## Free methionine-R-sulfoxide reductase (msrC), Escherichia coli [P76270]

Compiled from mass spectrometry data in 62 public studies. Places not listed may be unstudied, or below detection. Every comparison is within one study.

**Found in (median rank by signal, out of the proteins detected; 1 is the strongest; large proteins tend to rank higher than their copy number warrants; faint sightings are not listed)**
- cultured cells (Escherichia coli with Escherichia virus T7)	no. 900 of 2700 (1 study)
- cultured cells	no. 750 of 1800 (53 studies, middle half 590 to 900)
- cultured cells (Escherichia coli with Escherichia phage hildybeyeler)	no. 880 of 2400 (1 study)
- adhered cells	no. 590 of 1000 (1 study)
- biofilm	no. 840 of 2100 (2 studies, 720 to 960)
- cultured cells (Escherichia coli with Eggerthella lenta)	no. 760 of 1300 (1 study)
- cultured cells (Escherichia coli with Piromyces finnis)	no. 860 of 1600 (1 study)

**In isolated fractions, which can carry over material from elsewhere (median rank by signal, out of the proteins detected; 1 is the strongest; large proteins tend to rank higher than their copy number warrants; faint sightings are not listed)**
- cultured cells, insoluble fraction	no. 480 of 2100 (1 study)

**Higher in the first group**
- pta mutant vs wild type, in Escherichia coli cells: 1.6-fold (n=3)
- aerobic vs anaerobic growth, wild type, in Escherichia coli K-12 MG1655 cells grown in MOPS glucose minimal medium: 1.6-fold (n=3)
- 90 min outgrowth vs stationary phase (0 min), in Escherichia coli K-12 cells growing in LB: 1.8-fold (n=2)
- hfq deletion vs wild type, in Escherichia coli K-12 MG1655 cells grown in Gutnick minimal medium and nitrogen-starved for 24 h: 1.7-fold (n=3)

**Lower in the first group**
- periplasmic hGH production (DsbA signal peptide) vs empty vector, in Escherichia coli W3110 Δrha cells carrying a rhamnose-inducible expression vector, grown in LB: quantified only in empty vector (n=3)
- periplasmic hGH production (PhoA signal peptide) vs empty vector, in Escherichia coli W3110 Δrha cells carrying a rhamnose-inducible expression vector, grown in LB: quantified only in empty vector (n=3)
- exponential phase vs lag phase, in Escherichia coli K-12 DH5α cells grown in M9LB medium: 1.4-fold (n=3)
- lon E240K suppressor vs rnpA49 parent, both at 40 C, in Escherichia coli K-12 MG1655 cultures: 1.7-fold (n=2)
- 5x rnpA49 amplification vs rnpA49 parent, both at 30 C, in Escherichia coli K-12 MG1655 cultures: 1.4-fold (n=2)
- 5x rnpA49 amplification vs rnpA49 parent, both at 40 C, in Escherichia coli K-12 MG1655 cultures: 2.4-fold (n=2)
- glucose plus casamino acids vs glucose only, strain LY177, in Escherichia coli cells grown in M9 minimal medium: 1.6-fold (n=3)

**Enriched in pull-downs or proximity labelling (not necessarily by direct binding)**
- Resc4 pull-down vs column without bait, in soluble lysate of Escherichia coli on Ni-NTA columns: 6.1-fold (n=2)
- DXPS-ABP 1 adduct pull-down vs biotin control, in pull-downs from Escherichia coli MG1655 lysate with immobilized DXPS-ABP 1 adducts: 3.6-fold (n=3, technical repeats)